PSMD7, MPN domain-containing protein, Macaca fascicularis

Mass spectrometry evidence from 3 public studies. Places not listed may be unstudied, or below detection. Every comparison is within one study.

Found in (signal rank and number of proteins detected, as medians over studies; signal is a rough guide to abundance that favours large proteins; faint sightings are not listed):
* sperm | no. 930 of 1500 (1 study)
* liver | no. 2300 of 4300 (1 study)

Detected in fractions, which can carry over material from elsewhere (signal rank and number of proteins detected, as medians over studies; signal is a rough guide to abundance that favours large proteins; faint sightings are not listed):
* cerebral cortex, synaptosomes | no. 2000 of 7900 (1 study)